Title: Chlorocebus sabaeus DPH5, Diphthamide biosynthesis 5

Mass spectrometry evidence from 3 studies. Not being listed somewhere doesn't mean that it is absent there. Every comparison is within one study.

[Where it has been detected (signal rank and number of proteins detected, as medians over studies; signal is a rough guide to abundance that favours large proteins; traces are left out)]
Vero E6 cells (Chlorocebus sabaeus with Severe acute respiratory syndrome coronavirus 2); no. 2600 of 4300 (2 studies, 1600 to 3700)
Vero E6 cells; no. 4100 of 6100 (1 study)
COS-7 cells; no. 5500 of 7900 (1 study)